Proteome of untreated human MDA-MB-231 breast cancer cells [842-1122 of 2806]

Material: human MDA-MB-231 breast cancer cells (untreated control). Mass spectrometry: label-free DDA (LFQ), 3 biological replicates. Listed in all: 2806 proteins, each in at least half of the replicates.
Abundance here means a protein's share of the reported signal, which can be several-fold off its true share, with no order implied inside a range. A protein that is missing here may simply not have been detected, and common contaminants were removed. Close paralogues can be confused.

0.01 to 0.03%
- AATF [Q9NY61]
- ABHD10 [Q9NUJ1]
- ABRACL [Q9P1F3]
- ACADM [P11310]
- ACOT9 [Q9Y305]
- ACSL3 [O95573]
- ACTR1A [P61163]
- ACTR2 [P61160]
- AHCY [P23526]
- AIMP1 [Q12904]
- AIMP2 [Q13155]
- AKR1A1 [P14550]
- ALDH18A1 [P54886]
- ALDH9A1 [P49189]
- ALG2 [Q9H553]
- ALG5 [Q9Y673]
- AP2M1 [Q96CW1]
- APEX1 [P27695]
- APRT [P07741]
- ARL8B [Q9NVJ2]
- ARPC5 [O15511]
- ATAD1 [Q8NBU5]
- ATAD3A [Q9NVI7]
- ATP5F1C [P36542]
- ATP5ME [P56385]
- BCL2L1 [Q07817]
- BCL2L13 [Q9BXK5]
- BCLAF1 [Q9NYF8]
- CAND1 [Q86VP6]
- CAPZB [P47756]
- CDH11 [P55287]
- CDK5RAP3 [Q96JB5]
- CHCHD6 [Q9BRQ6]
- CHD4 [Q14839]
- CHMP4B [Q9H444]
- CIRBP [Q14011]
- CKAP5 [Q14008]
- CLIC4 [Q9Y696]
- CLPP [Q16740]
- CNN2 [Q99439]
- CNP [P09543]
- COMT [P21964]
- COPA [P53621]
- CORO1B [Q9BR76]
- CORO7/PAM16 [P57737]
- CPD [O75976]
- CSNK2A1/CSNK2A3 [P68400]
- CSNK2B [P67870]
- CSTF2 [P33240]
- CTNND1 [O60716]
- CTSA [P10619]
- CYB5R1 [Q9UHQ9]
- DBT [P11182]
- DCTN2 [Q13561]
- DDAH1 [O94760]
- DDB1 [Q16531]
- DDX1 [Q92499]
- DDX17 [Q92841]
- DDX18 [Q9NVP1]
- DDX21 [Q9NR30]
- DDX27 [Q96GQ7]
- DDX39A [O00148]
- DDX3X/DDX3Y [O00571]
- DDX6 [P26196]
- DEK [P35659]
- DIAPH1 [O60610]
- DNM2 [P50570]
- DPYSL2 [Q16555]
- DSP [P15924]
- DYNC1I2 [Q13409]
- EBNA1BP2 [Q99848]
- ECI2 [O75521]
- EIF2S1 [P05198]
- EIF4H [Q15056]
- EIF5B [O60841]
- ELOB [Q15370]
- EMC1 [Q8N766]
- ENPP1 [P22413]
- EPB41L2 [O43491]
- ERLIN1 [O75477]
- FABP5 [Q01469]
- FIP1L1 [Q6UN15]
- FKBP4 [Q02790]
- G6PD [P11413]
- GCLM [P48507]
- GDI2 [P50395]
- GFM2 [Q969S9]
- GNL3 [Q9BVP2]
- GNS [P15586]
- GOSR1 [O95249]
- HCCS [P53701]
- HIBADH [P31937]
- HMGB2 [P26583]
- HS2ST1 [Q7LGA3]
- HSD17B11 [Q8NBQ5]
- IARS1 [P41252]
- IDH2 [P48735]
- IFITM3/IFITM1 [Q01628]
- IGF2BP3 [O00425]
- IGFBP7 [Q16270]
- ILVBL [A1L0T0]
- IPO7 [O95373]
- ISOC1 [Q96CN7]
- ITGA5 [P08648]
- ITM2B [Q9Y287]
- ITPR3 [Q14573]
- KPNA1 [P52294]
- LAMA5 [O15230]
- LAMTOR2 [Q9Y2Q5]
- LDLR [P01130]
- LETM1 [O95202]
- LGALS3 [P17931]
- MACF1 [Q9UPN3]
- MAK16 [Q9BXY0]
- MAN2A1 [Q16706]
- MAPRE1 [Q15691]
- MARS1 [P56192]
- MBOAT7 [Q96N66]
- ME2 [P23368]
- MESD [Q14696]
- MFGE8 [Q08431]
- MINPP1 [Q9UNW1]
- MLEC [Q14165]
- MPHOSPH10 [O00566]
- MPST [P25325]
- MRPL46 [Q9H2W6]
- MRPL49 [Q13405]
- MTDH [Q86UE4]
- MTPN [P58546]
- MYEF2 [Q9P2K5]
- NAPG [Q99747]
- NDUFA2 [O43678]
- NDUFB10 [O96000]
- NDUFS2 [O75306]
- NECTIN2 [Q92692]
- NENF [Q9UMX5]
- NIP7 [Q9Y221]
- NME1 [P15531]
- NNT [Q13423]
- NOP10 [Q9NPE3]
- NSUN2 [Q08J23]
- NUDT19 [A8MXV4]
- NUDT21 [O43809]
- NUFIP2 [Q7Z417]
- NUP43 [Q8NFH3]
- OAT [P04181]
- PALM2AKAP2 [Q9Y2D5]
- PC [P11498]
- PCK2 [Q16822]
- PCNA [P12004]
- PCYOX1 [Q9UHG3]
- PDIA5 [Q14554]
- PEA15 [Q15121]
- PGAM5 [Q96HS1]
- PLAU [P00749]
- PLOD2 [O00469]
- PNPT1 [Q8TCS8]
- PODXL [O00592]
- PPA2 [Q9H2U2]
- PPIF [P30405]
- PPP1CB [P62140]
- PPP2CA/PPP2CB [P67775]
- PRMT5 [O14744]
- PRPF40A [O75400]
- PRPF8 [Q6P2Q9]
- PSMA1 [P25786]
- PSMA6 [P60900]
- PSMA7 [O14818]
- PSMC2 [P35998]
- PSMC3 [P17980]
- PSMD1 [Q99460]
- PSMD12 [O00232]
- PSMD2 [Q13200]
- PTPRJ [Q12913]
- PWP1 [Q13610]
- QSOX2 [Q6ZRP7]
- RAB10 [P61026]
- RAB21 [Q9UL25]
- RAB35 [Q15286]
- RAI14 [Q9P0K7]
- RAP2C [Q9Y3L5]
- RBM14 [Q96PK6]
- RBM15 [Q96T37]
- RBM39 [Q14498]
- RFTN1 [Q14699]
- RHOG [P84095]
- RMDN3 [Q96TC7]
- RPA1 [P27694]
- RPL14 [P50914]
- RPS19 [P39019]
- RPS23 [P62266]
- RPS9 [P46781]
- RRAS2 [P62070]
- RRP9 [O43818]
- RRS1 [Q15050]
- RSL24D1 [Q9UHA3]
- RTCB [Q9Y3I0]
- RTRAF [Q9Y224]
- SACM1L [Q9NTJ5]
- SAP18 [O00422]
- SAR1A [Q9NR31]
- SCCPDH [Q8NBX0]
- SCO1 [O75880]
- SDF2L1 [Q9HCN8]
- SDF4 [Q9BRK5]
- SEC23A [Q15436]
- SEC24C [P53992]
- SEPTIN11 [Q9NVA2]
- SEPTIN2 [Q15019]
- SEPTIN9 [Q9UHD8]
- SF3A3 [Q12874]
- SF3B1 [O75533]
- SF3B5 [Q9BWJ5]
- SF3B6 [Q9Y3B4]
- SLC25A12 [O75746]
- SLC25A22 [Q9H936]
- SLC25A4 [P12235]
- SLC4A7 [Q9Y6M7]
- SMARCC2 [Q8TAQ2]
- SMC3 [Q9UQE7]
- SMC4 [Q9NTJ3]
- SNRNP40 [Q96DI7]
- SNRPD1 [P62314]
- SNRPD3 [P62318]
- SNRPF [P62306]
- SNX12 [Q9UMY4]
- SPART [Q8N0X7]
- SPCS2 [Q15005]
- SPINT2 [O43291]
- SPRY4 [Q9C004]
- SRP54 [P61011]
- SRP68 [Q9UHB9]
- SRRM2 [Q9UQ35]
- SRSF8 [Q9BRL6]
- SSR1 [P43307]
- ST13/ST13P4/ST13P5 [P50502]
- STOM [P27105]
- STRAP [Q9Y3F4]
- STUB1 [Q9UNE7]
- STX12 [Q86Y82]
- STX5 [Q13190]
- STXBP2 [Q15833]
- STXBP3 [O00186]
- SUB1 [P53999]
- SUCLG2 [Q96I99]
- SUSD2 [Q9UGT4]
- SYAP1 [Q96A49]
- SYNM [O15061]
- TALDO1 [P37837]
- TAMM41 [Q96BW9]
- TARS1 [P26639]
- TCOF1 [Q13428]
- TICAM2/TMED7 [Q86XR7]
- TIMM13 [Q9Y5L4]
- TIMM50 [Q3ZCQ8]
- TM9SF4 [Q92544]
- TMED2 [Q15363]
- TNIP1 [Q15025]
- TNPO1 [Q92973]
- TOR1AIP2 [Q8NFQ8]
- TPD52 [P55327]
- TRIM27 [P14373]
- TRIM4 [Q9C037]
- TTC1 [Q99614]
- TUBA4A [P68366]
- UBE2G2 [P60604]
- UBE2L3/UBE2L5 [P68036]
- UBQLN1 [Q9UMX0]
- UGP2 [Q16851]
- UNC45A [Q9H3U1]
- USP14 [P54578]
- UTP15 [Q8TED0]
- UTRN [P46939]
- VAPB [O95292]
- WARS1 [P23381]
- WDFY1 [Q8IWB7]
- WDR18 [Q9BV38]
- WDR77 [Q9BQA1]
- YARS1 [P54577]
- YIPF3 [Q9GZM5]
- ZMYND8 [Q9ULU4]